Title: egc-3, CHK kinase-like domain-containing protein, Caenorhabditis elegans

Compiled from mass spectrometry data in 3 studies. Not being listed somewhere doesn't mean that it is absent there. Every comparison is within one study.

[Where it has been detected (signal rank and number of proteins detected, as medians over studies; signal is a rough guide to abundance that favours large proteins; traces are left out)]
  whole organism | #2200 of 5300 (1 study)
  whole animal | #2800 of 4300 (1 study)

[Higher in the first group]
  day 6 vs day 0, wild type [insoluble protein aggregates from Caenorhabditis elegans]: quantified only in wt D6 (n=3)